Title: A0A0D9QXJ8 (UDENN domain-containing protein) in Chlorocebus sabaeus

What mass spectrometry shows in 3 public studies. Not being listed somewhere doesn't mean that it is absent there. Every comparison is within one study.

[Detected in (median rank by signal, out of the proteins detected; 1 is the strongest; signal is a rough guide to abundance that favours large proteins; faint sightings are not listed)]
  Vero E6 cells | no. 1800 of 6100 (1 study)
  Vero E6 cells (Chlorocebus sabaeus with Severe acute respiratory syndrome coronavirus 2) | no. 2200 of 5300 (2 studies, 1800 to 2700)
  COS-7 cells | no. 3300 of 7900 (1 study)